10-Nitrooleic acid

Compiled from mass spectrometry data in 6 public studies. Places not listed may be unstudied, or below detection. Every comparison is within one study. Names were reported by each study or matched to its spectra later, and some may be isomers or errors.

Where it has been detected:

- blood plasma (Homo sapiens) — 2 studies
- corpus luteum (Bos taurus) — 1 study
- left lung (Macaca mulatta) — 1 study
- right lung (Macaca mulatta) — 1 study
- trachea (Macaca mulatta) — 1 study
- adipose tissue (Mus musculus) — 1 study
- liver (Mus musculus) — 1 study